**radA DNA repair protein RadA in Bacillus subtilis**

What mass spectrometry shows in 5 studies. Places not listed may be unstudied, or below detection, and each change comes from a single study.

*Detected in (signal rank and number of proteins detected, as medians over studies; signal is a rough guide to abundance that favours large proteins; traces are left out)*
- pellicle biofilm [#1100 of 2500 (1 study)]
- cultured cells [#920 of 1700 (4 studies, 360 to 1100)]

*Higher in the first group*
- transition phase vs late exponential phase, ymcA deletion — Bacillus subtilis 168 cells grown in LB — 1.7x (n=4)

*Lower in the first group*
- 20 h vs 8 h of biofilm growth — pellicle biofilm of Bacillus subtilis NCIB 3610 — 1.6x (n=3)
- 32 h vs 8 h of biofilm growth — pellicle biofilm of Bacillus subtilis NCIB 3610 — 1.6x (n=3)